# Protein abundance in untreated Arabidopsis thaliana plants (rows 1–288 of 3744)

Untreated Arabidopsis thaliana plants served as controls in a study comparing the plant's responses to two isomers of cyclic AMP. The 3',5' isomer is made by adenylate cyclases and acts as a signalling molecule, while the 2',3' isomer arises from RNA breakdown. This page lists the proteins found in the untreated plants.

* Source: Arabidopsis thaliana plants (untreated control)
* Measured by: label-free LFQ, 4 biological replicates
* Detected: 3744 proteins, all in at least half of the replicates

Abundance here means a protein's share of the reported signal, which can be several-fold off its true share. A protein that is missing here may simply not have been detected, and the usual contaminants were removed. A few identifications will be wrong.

| rank | gene | accession | protein name | amount (%) |
| --- | --- | --- | --- | --- |
| 1 | rbcL | O03042 | Ribulose bisphosphate carboxylase large chain | 9.9 |
| 2 | RBCS-2B/RBCS-3B | P10797 | Ribulose bisphosphate carboxylase small subunit 2B, chloroplastic | 2.6 |
| 3 | At1g07930 | AT1G07930 | GTP binding Elongation factor Tu family protein | 1.6 |
| 4 | RBCS-1A | P10795 | Ribulose bisphosphate carboxylase small subunit 1A, chloroplastic | 1.5 |
| 5 | RCA | P10896 | Ribulose bisphosphate carboxylase/oxygenase activase, chloroplastic | 1.4 |
| 6 | atpB | P19366 | ATP synthase subunit beta, chloroplastic | 1.3 |
| 7 | MS1 | O50008 | 5-methyltetrahydropteroyltriglutamate--homocysteine methyltransferase 1 | 0.98 |
| 8 | GAPC1 | P25858 | Glyceraldehyde-3-phosphate dehydrogenase GAPC1, cytosolic | 0.97 |
| 9 | CAT3 | Q42547 | Catalase-3 | 0.9 |
| 10 | LOS1 | Q9ASR1 | Elongation factor 2 | 0.8 |
| 11 | PGK1 | Q9LD57 | Phosphoglycerate kinase 1, chloroplastic | 0.62 |
| 12 | GSTF9 | O80852 | Glutathione S-transferase F9 | 0.61 |
| 13 | TKL-1 | Q8RWV0 | Transketolase-1, chloroplastic | 0.58 |
| 14 | LOX2 | P38418 | Lipoxygenase 2, chloroplastic | 0.57 |
| 15 | psbC | P56778 | Photosystem II CP43 reaction center protein | 0.56 |
| 16 | PSBO1 | P23321 | Oxygen-evolving enhancer protein 1-1, chloroplastic | 0.55 |
| 17 | SAHH1 | O23255 | Adenosylhomocysteinase 1 | 0.55 |
| 18 | psbD | P56761 | Photosystem II D2 protein | 0.53 |
| 19 | psbB | P56777 | Photosystem II CP47 reaction center protein | 0.53 |
| 20 | FBA2 | Q944G9 | Fructose-bisphosphate aldolase 2, chloroplastic | 0.51 |
| 21 | ENO2 | P25696 | Bifunctional enolase 2/transcriptional activator | 0.5 |
| 22 | FBA6 | Q9SJQ9 | Fructose-bisphosphate aldolase 6, cytosolic | 0.48 |
| 23 | GSTF2 | P46422 | Glutathione S-transferase F2 | 0.47 |
| 24 | CPN60A1 | P21238 | Chaperonin 60 subunit alpha 1, chloroplastic | 0.47 |
| 25 | atpA | P56757 | ATP synthase subunit alpha, chloroplastic | 0.45 |
| 26 | LHCB1.3 | P04778 | Chlorophyll a-b binding protein 1, chloroplastic | 0.45 |
| 27 | HSP70-3 | O65719 | Heat shock 70 kDa protein 3 | 0.44 |
| 28 | At5g08690/At5g08670/At5g08680 | P83484 | ATP synthase subunit beta-2, mitochondrial | 0.44 |
| 29 | GAPA2 | Q9LPW0 | Glyceraldehyde-3-phosphate dehydrogenase GAPA2, chloroplastic | 0.43 |
| 30 | LHCB5 | Q9XF89 | Chlorophyll a-b binding protein CP26, chloroplastic | 0.42 |
| 31 | HSP90-2 | P55737 | Heat shock protein 90-2 | 0.41 |
| 32 | GAPB | P25857 | Glyceraldehyde-3-phosphate dehydrogenase GAPB, chloroplastic | 0.4 |
| 33 | CPN60B2 | Q9LJE4 | Chaperonin 60 subunit beta 2, chloroplastic | 0.4 |
| 34 | MDH1 | P93819 | Malate dehydrogenase 1, cytoplasmic | 0.39 |
| 35 | RPS18A | P34788 | Small ribosomal subunit protein uS13z/uS13y/uS13x | 0.39 |
| 36 | APX1 | Q05431 | L-ascorbate peroxidase 1, cytosolic | 0.37 |
| 37 | ESM1 | Q9LJG3 | GDSL esterase/lipase ESM1 | 0.37 |
| 38 | RPSaA | Q08682 | Small ribosomal subunit protein uS2z | 0.35 |
| 39 | AAC1 | P31167 | ADP,ATP carrier protein 1, mitochondrial | 0.34 |
| 40 | TUFA | P17745 | Elongation factor Tu, chloroplastic | 0.34 |
| 41 | BCA2 | P42737 | Beta carbonic anhydrase 2, chloroplastic | 0.34 |
| 42 | ACT7 | P53492 | Actin-7 | 0.33 |
| 43 | BIP2 | Q39043 | Heat shock 70 kDa protein BIP2 | 0.33 |
| 44 | CPN20 | O65282 | 20 kDa chaperonin, chloroplastic | 0.33 |
| 45 | CTIMC | P48491 | Triosephosphate isomerase, cytosolic | 0.33 |
| 46 | LHCB4.2 | Q9XF88 | Chlorophyll a-b binding protein CP29.2, chloroplastic | 0.33 |
| 47 | HSP70-1 | P22953 | Heat shock 70 kDa protein 1 | 0.31 |
| 48 | LHCB4.1 | Q07473 | Chlorophyll a-b binding protein CP29.1, chloroplastic | 0.31 |
| 49 | psaD1/PSAD2 | Q9S7H1 | Photosystem I reaction center subunit II-1, chloroplastic | 0.3 |
| 50 | HSP90-5 | Q9SIF2 | Heat shock protein 90-5, chloroplastic | 0.3 |
| 51 | GGAT1 | Q9LR30 | Glutamate--glyoxylate aminotransferase 1 | 0.3 |
| 52 | VHA-A | O23654 | V-type proton ATPase catalytic subunit A | 0.29 |
| 53 | GLN2 | Q43127 | Glutamine synthetase, chloroplastic/mitochondrial | 0.28 |
| 54 | BCA1 | P27140 | Beta carbonic anhydrase 1, chloroplastic | 0.28 |
| 55 | PGK3 | Q9SAJ4 | Phosphoglycerate kinase 3, cytosolic | 0.28 |
| 56 | BGLU23 | Q9SR37 | Beta-glucosidase 23 | 0.28 |
| 57 | At1g57720 | Q9FVT2 | Probable elongation factor 1-gamma 2 | 0.27 |
| 58 | METK3 | Q9SJL8 | S-adenosylmethionine synthase 3 | 0.27 |
| 59 | PSBQ1 | Q9XFT3 | Oxygen-evolving enhancer protein 3-1, chloroplastic | 0.26 |
| 60 | HSP70-6 | Q9STW6 | Heat shock 70 kDa protein 6, chloroplastic | 0.26 |
| 61 | PBP1 | O04314 | PYK10-binding protein 1 | 0.26 |
| 62 | CLPC1 | Q9FI56 | Chaperone protein ClpC1, chloroplastic | 0.25 |
| 63 | At1g53240 | Q9ZP06 | Malate dehydrogenase 1, mitochondrial | 0.24 |
| 64 | CICDH | Q9SRZ6 | Cytosolic isocitrate dehydrogenase [NADP] | 0.24 |
| 65 | EIF4A1 | P41376 | Eukaryotic initiation factor 4A-1 | 0.22 |
| 66 | RPS2C | P49688 | Small ribosomal subunit protein uS5x | 0.22 |
| 67 | RPS4B/RPS4A | P49204 | Small ribosomal subunit protein eS4y | 0.22 |
| 68 | CPN60 | P29197 | Chaperonin CPN60, mitochondrial | 0.22 |
| 69 | ARP1 | P17094 | Large ribosomal subunit protein uL3z | 0.22 |
| 70 | AT1G15820.1 | AT1G15820.1 | light harvesting complex photosystem II subunit 6 | 0.22 |
| 71 | GLU1 | Q9ZNZ7 | Ferredoxin-dependent glutamate synthase 1, chloroplastic/mitochondrial | 0.21 |
| 72 | GLT1 | Q9LV03 | Glutamate synthase 1 [NADH], chloroplastic | 0.21 |
| 73 | At3g58610 | Q05758 | Ketol-acid reductoisomerase, chloroplastic | 0.21 |
| 74 | FBA8 | Q9LF98 | Fructose-bisphosphate aldolase 8, cytosolic | 0.21 |
| 75 | GLO1 | Q9LRR9 | Glycolate oxidase 1 | 0.21 |
| 76 | PSAF | Q9SHE8 | Photosystem I reaction center subunit III, chloroplastic | 0.21 |
| 77 | NADP-ME2 | Q9LYG3 | NADP-dependent malic enzyme 2 | 0.21 |
| 78 | At5g19510 | Q9SCX3 | Elongation factor 1-beta 2 | 0.21 |
| 79 | GSTU20 | Q8L7C9 | Glutathione S-transferase U20 | 0.21 |
| 80 | RPL4A | Q9SF40 | Large ribosomal subunit protein uL4z | 0.21 |
| 81 | FSD1 | P21276 | Superoxide dismutase [Fe] 1, chloroplastic | 0.2 |
| 82 | AHA1 | P20649 | ATPase 1, plasma membrane-type | 0.2 |
| 83 | At2g07698 | AT2G07698 | ATP synthase subunit alpha, mitochondrial | 0.2 |
| 84 | METK4 | Q9LUT2 | S-adenosylmethionine synthase 4 | 0.19 |
| 85 | RPL18C | Q940B0 | Large ribosomal subunit protein eL18x | 0.19 |
| 86 | RPL9B | P49209 | Large ribosomal subunit protein uL6z/uL6y | 0.18 |
| 87 | CORI3 | Q9SUR6 | Cystine lyase CORI3 | 0.18 |
| 88 | GSTU19 | Q9ZRW8 | Glutathione S-transferase U19 | 0.18 |
| 89 | NDK1 | P39207 | Nucleoside diphosphate kinase 1 | 0.18 |
| 90 | BGLU22 | Q9C8Y9 | Beta-glucosidase 22 | 0.17 |
| 91 | VHA-B2 | Q9SZN1 | V-type proton ATPase subunit B2 | 0.17 |
| 92 | AAE3 | Q9SMT7 | Oxalate--CoA ligase | 0.17 |
| 93 | FBA1 | Q9SJU4 | Fructose-bisphosphate aldolase 1, chloroplastic | 0.17 |
| 94 | RGP1 | Q9SRT9 | UDP-arabinopyranose mutase 1 | 0.17 |
| 95 | GRF1 | P42643 | 14-3-3-like protein GF14 chi | 0.17 |
| 96 | RACK1A | O24456 | Small ribosomal subunit protein RACK1z | 0.16 |
| 97 | RBCS-1B | P10796 | Ribulose bisphosphate carboxylase small subunit 1B, chloroplastic | 0.16 |
| 98 | CDC48A | P54609 | Cell division control protein 48 homolog A | 0.16 |
| 99 | GSA2 | Q42522 | Glutamate-1-semialdehyde 2,1-aminomutase 2, chloroplastic | 0.16 |
| 100 | GSTF10 | P42761 | Glutathione S-transferase F10 | 0.16 |
| 101 | petA | P56771 | Cytochrome f | 0.16 |
| 102 | IIL1 | Q94AR8 | 3-isopropylmalate dehydratase large subunit, chloroplastic | 0.16 |
| 103 | RPS16C | Q42340 | Small ribosomal subunit protein uS9x | 0.16 |
| 104 | UGP2 | Q9M9P3 | UTP--glucose-1-phosphate uridylyltransferase 2 | 0.16 |
| 105 | BAS1 | Q96291 | 2-Cys peroxiredoxin BAS1, chloroplastic | 0.16 |
| 106 | SIR | Q9LZ66 | Assimilatory sulfite reductase (ferredoxin), chloroplastic | 0.15 |
| 107 | RPL7B | P60040 | Large ribosomal subunit protein uL30y | 0.15 |
| 108 | TGG1 | P37702 | Myrosinase 1 | 0.15 |
| 109 | LHCA3 | Q9SY97 | Photosystem I chlorophyll a/b-binding protein 3-1, chloroplastic | 0.15 |
| 110 | NIT1 | P32961 | Nitrilase 1 | 0.15 |
| 111 | DHAR1 | Q9FWR4 | Glutathione S-transferase DHAR1, mitochondrial | 0.15 |
| 112 | GLL23 | Q8W4H8 | Inactive GDSL esterase/lipase-like protein 23 | 0.15 |
| 113 | RPS10C | Q9LTF2 | Small ribosomal subunit protein eS10x | 0.15 |
| 114 | RPS8A | Q93VG5 | Small ribosomal subunit protein eS8z | 0.15 |
| 115 | ADK1 | Q9SF85 | Adenosine kinase 1 | 0.15 |
| 116 | CHC1 | Q0WNJ6 | Clathrin heavy chain 1 | 0.15 |
| 117 | LAP1 | P30184 | Leucine aminopeptidase 1 | 0.15 |
| 118 | MDAR5 | P92947 | Monodehydroascorbate reductase, chloroplastic/mitochondrial | 0.15 |
| 119 | RPS3AB | Q42262 | Small ribosomal subunit protein eS1y | 0.15 |
| 120 | SHM4 | O23254 | Serine hydroxymethyltransferase 4 | 0.15 |
| 121 | CYP18-4 | Q42406 | Peptidyl-prolyl cis-trans isomerase CYP18-4 | 0.15 |
| 122 | CHLI1 | P16127 | Magnesium-chelatase subunit ChlI-1, chloroplastic | 0.14 |
| 123 | At4g23670 | AT4G23670 | Bet v I/Major latex protein domain-containing protein | 0.14 |
| 124 | psaA | P56766 | Photosystem I P700 chlorophyll a apoprotein A1 | 0.14 |
| 125 | RPL12A | P50883 | Large ribosomal subunit protein uL11z | 0.14 |
| 126 | psbA | P83755 | Photosystem II protein D1 | 0.14 |
| 127 | At3g55800 | P46283 | Sedoheptulose-1,7-bisphosphatase, chloroplastic | 0.14 |
| 128 | OASA1 | P47998 | Cysteine synthase 1 | 0.14 |
| 129 | At1g32060 | P25697 | Phosphoribulokinase, chloroplastic | 0.14 |
| 130 | RPS20A | P49200 | Small ribosomal subunit protein uS10z/uS10x | 0.14 |
| 131 | SHM1 | Q9SZJ5 | Serine hydroxymethyltransferase 1, mitochondrial | 0.14 |
| 132 | RPL13B | P41127 | Large ribosomal subunit protein eL13z | 0.14 |
| 133 | FDH1 | Q9S7E4 | Formate dehydrogenase, chloroplastic/mitochondrial | 0.14 |
| 134 | TCTP1 | P31265 | Translationally-controlled tumor protein 1 | 0.14 |
| 135 | NSP4 | O04316 | Thiohydroximate-O-sulfate sulfur/sulfate-lyase (nitrile-forming) NSP4 | 0.13 |
| 136 | ATPC1 | Q01908 | ATP synthase gamma chain 1, chloroplastic | 0.13 |
| 137 | AT1G50010 | AT1G50010 | tubulin alpha-2 chain | 0.13 |
| 138 | MTHFR1 | Q9SE60 | Methylenetetrahydrofolate reductase (NADH) 1 | 0.13 |
| 139 | NIR1 | Q39161 | Ferredoxin--nitrite reductase, chloroplastic | 0.13 |
| 140 | GLDP1 | Q94B78 | Glycine dehydrogenase (decarboxylating) 1, mitochondrial | 0.13 |
| 141 | RPL27AC/RPL27AB | P49637 | Large ribosomal subunit protein uL15x | 0.13 |
| 142 | OASB | P47999 | Cysteine synthase, chloroplastic/chromoplastic | 0.13 |
| 143 | MDAR1 | Q9LFA3 | Monodehydroascorbate reductase 1, peroxisomal | 0.13 |
| 144 | RPS3A | Q9SIP7 | Small ribosomal subunit protein uS3z | 0.13 |
| 145 | CYP20-3 | P34791 | Peptidyl-prolyl cis-trans isomerase CYP20-3, chloroplastic | 0.13 |
| 146 | ANN1 | Q9SYT0 | Annexin D1 | 0.13 |
| 147 | RPS9B | Q9LXG1 | Small ribosomal subunit protein uS4z | 0.13 |
| 148 | ACO1 | Q42560 | Aconitate hydratase 1 | 0.13 |
| 149 | PDIL1-1 | Q9XI01 | Protein disulfide isomerase-like 1-1 | 0.13 |
| 150 | CNX1 | P29402 | Calnexin homolog 1 | 0.13 |
| 151 | GRF4 | P46077 | 14-3-3-like protein GF14 phi | 0.12 |
| 152 | HSP70-14 | Q9S7C0 | Heat shock 70 kDa protein 14 | 0.12 |
| 153 | psaB | P56767 | Photosystem I P700 chlorophyll a apoprotein A2 | 0.12 |
| 154 | FBA3 | Q9ZU52 | Fructose-bisphosphate aldolase 3, chloroplastic | 0.12 |
| 155 | RAN1/RAN3/RAN2 | P41916 | GTP-binding nuclear protein Ran-1 | 0.12 |
| 156 | CCOAOMT1 | O49499 | Caffeoyl-CoA O-methyltransferase 1 | 0.12 |
| 157 | RPL11B/RPL11A | P42794 | Large ribosomal subunit protein uL5y/uL5x/uL5w | 0.12 |
| 158 | At3g47520 | Q9SN86 | Malate dehydrogenase, chloroplastic | 0.12 |
| 159 | BAM5 | P25853 | Beta-amylase 5 | 0.12 |
| 160 | MPT3 | Q9FMU6 | Mitochondrial phosphate carrier protein 3, mitochondrial | 0.12 |
| 161 | ACT2 | Q96292 | Actin-2 | 0.12 |
| 162 | At1g07660 | P59259 | Histone H4 | 0.12 |
| 163 | ASP5 | P46248 | Aspartate aminotransferase, chloroplastic | 0.11 |
| 164 | RPL5A | Q8LBI1 | Large ribosomal subunit protein uL18z | 0.11 |
| 165 | At1g30230 | P48006 | Elongation factor 1-delta 1 | 0.11 |
| 166 | JAL34 | O04310 | Jacalin-related lectin 34 | 0.11 |
| 167 | ADH2 | Q96533 | Alcohol dehydrogenase class-3 | 0.11 |
| 168 | RPS6B | P51430 | Small ribosomal subunit protein eS6y | 0.11 |
| 169 | PSBP1 | Q42029 | Oxygen-evolving enhancer protein 2-1, chloroplastic | 0.11 |
| 170 | RPL10A | Q93VT9 | Large ribosomal subunit protein uL16z | 0.11 |
| 171 | CAM6/CAM7 | Q03509 | Calmodulin-6 | 0.11 |
| 172 | PED1 | Q56WD9 | 3-ketoacyl-CoA thiolase 2, peroxisomal | 0.11 |
| 173 | CYSC1 | Q9S757 | Bifunctional L-3-cyanoalanine synthase/cysteine synthase C1, mitochondrial | 0.11 |
| 174 | GAPA1 | P25856 | Glyceraldehyde-3-phosphate dehydrogenase GAPA1, chloroplastic | 0.11 |
| 175 | AAC2 | P40941 | ADP,ATP carrier protein 2, mitochondrial | 0.11 |
| 176 | THFS | Q9SPK5 | Formate--tetrahydrofolate ligase | 0.11 |
| 177 | CSP41B | Q9SA52 | Chloroplast stem-loop binding protein of 41 kDa b, chloroplastic | 0.11 |
| 178 | RPS14A | Q9SIH0 | Small ribosomal subunit protein uS11z | 0.11 |
| 179 | At4g16260 | Q8VZJ2 | Probable glucan endo-1,3-beta-glucosidase At4g16260 | 0.1 |
| 180 | GDH2 | Q38946 | Glutamate dehydrogenase 2 | 0.1 |
| 181 | RPP0B/RPP0A | Q42112 | Large ribosomal subunit protein uL10y | 0.1 |
| 182 | At4g32260 | AT4G32260 | PIGMENT DEFECTIVE 334 | 0.1 |
| 183 | TSN2 | Q9FLT0 | Ribonuclease TUDOR 2 | 0.1 |
| 184 | TIC110 | Q8LPR9 | Protein TIC110, chloroplastic | 0.1 |
| 185 | PETs | Q9SZD6 | Polyprotein of EF-Ts, chloroplastic | 0.1 |
| 186 | IMDH1 | Q9FMT1 | 3-isopropylmalate dehydrogenase 1, chloroplastic | 0.1 |
| 187 | RPL17A/RPL17B | Q93VI3 | Large ribosomal subunit protein uL22z | 0.1 |
| 188 | PRXIIE | Q949U7 | Peroxiredoxin-2E, chloroplastic | 0.1 |
| 189 | BGLU18 | Q9SE50 | Beta-D-glucopyranosyl abscisate beta-glucosidase | 0.1 |
| 190 | PSAL | Q9SUI4 | Photosystem I reaction center subunit XI, chloroplastic | 0.099 |
| 191 | At5g06290 | Q9C5R8 | 2-Cys peroxiredoxin BAS1-like, chloroplastic | 0.099 |
| 192 | GRF10 | P48347 | 14-3-3-like protein GF14 epsilon | 0.099 |
| 193 | RPL7AA | P49692 | Large ribosomal subunit protein eL8z | 0.099 |
| 194 | RPL8A | P46286 | Large ribosomal subunit protein uL2z | 0.098 |
| 195 | ASN2 | Q9LV77 | Asparagine synthetase [glutamine-hydrolyzing] 2 | 0.098 |
| 196 | ASP1 | P46643 | Aspartate aminotransferase, mitochondrial | 0.097 |
| 197 | RPL23AB/RPL23AA | Q9M3C3 | Large ribosomal subunit protein uL23y | 0.097 |
| 198 | rps2 | P56797 | Small ribosomal subunit protein uS2c | 0.095 |
| 199 | GLN1-2 | Q8LCE1 | Glutamine synthetase cytosolic isozyme 1-2 | 0.095 |
| 200 | LFNR1 | Q9FKW6 | Ferredoxin--NADP reductase, leaf isozyme 1, chloroplastic | 0.094 |
| 201 | RPS5A | Q9ZUT9 | Small ribosomal subunit protein uS7z | 0.094 |
| 202 | ASP2 | P46645 | Aspartate aminotransferase, cytoplasmic isozyme 1 | 0.093 |
| 203 | AT5G13420.1 | AT5G13420.1 | Glc-hypersensitive mutant 2, transaldolase 2 | 0.093 |
| 204 | PSAT1 | Q96255 | Phosphoserine aminotransferase 1, chloroplastic | 0.091 |
| 205 | GLX1 | O65398 | Lactoylglutathione lyase GLX1 | 0.091 |
| 206 | TGG2 | Q9C5C2 | Myrosinase 2 | 0.091 |
| 207 | HPR | Q9C9W5 | Glycerate dehydrogenase HPR, peroxisomal | 0.09 |
| 208 | VHA-E1 | Q39258 | V-type proton ATPase subunit E1 | 0.09 |
| 209 | RPI3 | Q9S726 | Probable ribose-5-phosphate isomerase 3, chloroplastic | 0.089 |
| 210 | CARB | Q42601 | Carbamoyl phosphate synthase arginine-specific large chain, chloroplastic | 0.089 |
| 211 | SBP2 | Q93WN0 | Selenium-binding protein 2 | 0.089 |
| 212 | At2g20420 | O82662 | Succinate--CoA ligase [ADP-forming] subunit beta, mitochondrial | 0.088 |
| 213 | PREP1 | Q9LJL3 | Presequence protease 1, chloroplastic/mitochondrial | 0.088 |
| 214 | PGM2 | Q9M9K1 | Probable 2,3-bisphosphoglycerate-independent phosphoglycerate mutase 2 | 0.088 |
| 215 | PSBS | Q9XF91 | Photosystem II 22 kDa protein, chloroplastic | 0.088 |
| 216 | LTA2 | Q9SQI8 | Dihydrolipoyllysine-residue acetyltransferase component 4 of pyruvate dehydrogenase complex, chloroplastic | 0.087 |
| 217 | petC | Q9ZR03 | Cytochrome b6-f complex iron-sulfur subunit, chloroplastic | 0.087 |
| 218 | AVP1 | P31414 | Pyrophosphate-energized vacuolar membrane proton pump 1 | 0.087 |
| 219 | RPL23A | P49690 | Large ribosomal subunit protein uL14x/uL14z/uL14y | 0.087 |
| 220 | RH3 | Q8L7S8 | DEAD-box ATP-dependent RNA helicase 3, chloroplastic | 0.086 |
| 221 | ARF1 | P36397 | ADP-ribosylation factor 1 | 0.084 |
| 222 | PPC2 | Q5GM68 | Phosphoenolpyruvate carboxylase 2 | 0.084 |
| 223 | JAL35 | O04309 | Jacalin-related lectin 35 | 0.084 |
| 224 | PGDH1 | O49485 | D-3-phosphoglycerate dehydrogenase 1, chloroplastic | 0.083 |
| 225 | MS2 | Q9SRV5 | 5-methyltetrahydropteroyltriglutamate--homocysteine methyltransferase 2 | 0.083 |
| 226 | OMT1 | Q9FK25 | Flavone 3'-O-methyltransferase 1 | 0.083 |
| 227 | RPL15A/RPL15B | O23515 | Large ribosomal subunit protein eL15z | 0.083 |
| 228 | CYTB5-E | Q42342 | Cytochrome b5 isoform E | 0.083 |
| 229 | TIM | Q9SKP6 | Triosephosphate isomerase, chloroplastic | 0.082 |
| 230 | GDCST | O65396 | Aminomethyltransferase, mitochondrial | 0.081 |
| 231 | RPS17B/RPS17D/RPS17A/… | Q9SJ36 | Small ribosomal subunit protein eS17y | 0.08 |
| 232 | LPD1 | Q9M5K3 | Dihydrolipoyl dehydrogenase 1, mitochondrial | 0.08 |
| 233 | CHLP | Q9CA67 | Geranylgeranyl diphosphate reductase, chloroplastic | 0.08 |
| 234 | At4g34450 | Q0WW26 | Coatomer subunit gamma | 0.08 |
| 235 | APS1 | Q9LIK9 | ATP sulfurylase 1, chloroplastic | 0.08 |
| 236 | ANN2 | Q9XEE2 | Annexin D2 | 0.08 |
| 237 | GSTF8 | Q96266 | Glutathione S-transferase F8, chloroplastic | 0.08 |
| 238 | DAP | Q93ZN9 | LL-diaminopimelate aminotransferase, chloroplastic | 0.08 |
| 239 | RPS3AA | Q9CAV0 | Small ribosomal subunit protein eS1z | 0.08 |
| 240 | CPEFG | Q9SI75 | Elongation factor G, chloroplastic | 0.08 |
| 241 | NSP1 | Q9SDM9 | Thiohydroximate-O-sulfate sulfur/sulfate-lyase (nitrile-forming) NSP1 | 0.079 |
| 242 | CAC2 | O04983 | Biotin carboxylase, chloroplastic | 0.078 |
| 243 | At1g29880 | O23627 | Glycine--tRNA ligase, mitochondrial 1 | 0.078 |
| 244 | RPL1 | Q9LY66 | Large ribosomal subunit protein uL1c | 0.078 |
| 245 | MLP423 | Q93VR4 | MLP-like protein 423 | 0.077 |
| 246 | RPS13B | P59224 | Small ribosomal subunit protein uS15y | 0.077 |
| 247 | RPS7C | Q8LD03 | Small ribosomal subunit protein eS7x | 0.077 |
| 248 | GRF3 | P42644 | 14-3-3-like protein GF14 psi | 0.076 |
| 249 | YchF1 | Q9SA73 | Obg-like ATPase 1 | 0.076 |
| 250 | RPS1 | Q93VC7 | Small ribosomal subunit protein bS1c | 0.076 |
| 251 | RPS19A | Q9SGA6 | Small ribosomal subunit protein eS19z | 0.076 |
| 252 | MPPbeta | Q42290 | Probable mitochondrial-processing peptidase subunit beta, mitochondrial | 0.075 |
| 253 | MDAR2 | Q93WJ8 | Monodehydroascorbate reductase 2 | 0.075 |
| 254 | RPL14B | Q9T043 | Large ribosomal subunit protein eL14y | 0.075 |
| 255 | psbE | P56779 | Cytochrome b559 subunit alpha | 0.075 |
| 256 | TIF3A1 | Q9LD55 | Eukaryotic translation initiation factor 3 subunit A | 0.075 |
| 257 | TRX3 | Q42403 | Thioredoxin H3 | 0.075 |
| 258 | GSH1 | P46309 | Glutamate--cysteine ligase, chloroplastic | 0.074 |
| 259 | RPS19C | Q9FNP8 | Small ribosomal subunit protein eS19x | 0.073 |
| 260 | RPL26A | P51414 | Large ribosomal subunit protein uL24z | 0.072 |
| 261 | BCAT4 | Q9LE06 | Methionine aminotransferase BCAT4 | 0.072 |
| 262 | RPL28A | O82204 | Large ribosomal subunit protein eL28z | 0.072 |
| 263 | HSP70-9 | Q8GUM2 | Heat shock 70 kDa protein 9, mitochondrial | 0.072 |
| 264 | RPL13AA | Q9SFU1 | Large ribosomal subunit protein uL13z | 0.072 |
| 265 | GLO2 | Q9LRS0 | Glycolate oxidase 2 | 0.072 |
| 266 | RPL6B/RPL6C | Q9C9C6 | Large ribosomal subunit protein eL6y | 0.072 |
| 267 | APM1 | Q8VZH2 | Aminopeptidase M1 | 0.071 |
| 268 | MPA1 | Q8H0S9 | Puromycin-sensitive aminopeptidase | 0.071 |
| 269 | PPA6 | Q9LXC9 | Soluble inorganic pyrophosphatase 6, chloroplastic | 0.071 |
| 270 | HEMC | Q43316 | Porphobilinogen deaminase, chloroplastic | 0.07 |
| 271 | RPL30C/RPL30A | Q9LSA3 | Large ribosomal subunit protein eL30x | 0.069 |
| 272 | NAI2 | Q9LSB4 | TSA1-like protein | 0.069 |
| 273 | MPPalpha1 | Q9ZU25 | Probable mitochondrial-processing peptidase subunit alpha-1, mitochondrial | 0.069 |
| 274 | RPL35A | Q9SF53 | Large ribosomal subunit protein uL29z | 0.069 |
| 275 | RPS24A | Q9SS17 | Small ribosomal subunit protein eS24z | 0.068 |
| 276 | At1g09640 | O04487 | Probable elongation factor 1-gamma 1 | 0.068 |
| 277 | At1g70730 | Q9SGC1 | Probable phosphoglucomutase, cytoplasmic 2 | 0.068 |
| 278 | RGGC | Q9LVT8 | RGG repeats nuclear RNA binding protein C | 0.068 |
| 279 | RPL18AB | P51418 | Large ribosomal subunit protein eL20y | 0.067 |
| 280 | WIN1 | Q9M8M7 | Acetylornithine aminotransferase, chloroplastic/mitochondrial | 0.066 |
| 281 | PGD2 | Q9FWA3 | 6-phosphogluconate dehydrogenase, decarboxylating 2 | 0.065 |
| 282 | PGM1 | O04499 | 2,3-bisphosphoglycerate-independent phosphoglycerate mutase 1 | 0.065 |
| 283 | PDIL2-1 | O22263 | Protein disulfide-isomerase like 2-1 | 0.065 |
| 284 | PLDALPHA1 | Q38882 | Phospholipase D alpha 1 | 0.065 |
| 285 | PGD1 | Q9SH69 | 6-phosphogluconate dehydrogenase, decarboxylating 1, chloroplastic | 0.064 |
| 286 | TIF3E1 | Q9C5Z3 | Eukaryotic translation initiation factor 3 subunit E | 0.064 |
| 287 | RPL12C/RPL12A | P36212 | Large ribosomal subunit protein bL12cx | 0.064 |
| 288 | UBA1 | P93028 | Ubiquitin-activating enzyme E1 1 | 0.064 |

The most abundant proteins are those of photosynthesis: both Rubisco subunits and Rubisco activase, chloroplast ATP synthase, photosystem II core and oxygen-evolving proteins, light-harvesting complex proteins, and Calvin cycle enzymes such as phosphoglycerate kinase, transketolase and aldolase. That profile is typical of green tissue. Defence- and stress-related proteins such as catalase-3, several glutathione S-transferases, lipoxygenase 2 and the myrosinase-associated esterase ESM1 are also prominent.